Title: IRF2BPL Interferon regulatory factor 2 binding protein like in Chlorocebus sabaeus

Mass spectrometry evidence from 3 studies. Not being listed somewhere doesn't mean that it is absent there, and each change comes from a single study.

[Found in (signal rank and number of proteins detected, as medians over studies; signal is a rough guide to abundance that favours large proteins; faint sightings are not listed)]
- COS-7 cells; no. 2500 of 7900 (1 study)
- Vero E6 cells; no. 2800 of 4000 (1 study)
- Vero E6 cells (Chlorocebus sabaeus with Severe acute respiratory syndrome coronavirus 2); no. 3000 of 4400 (1 study)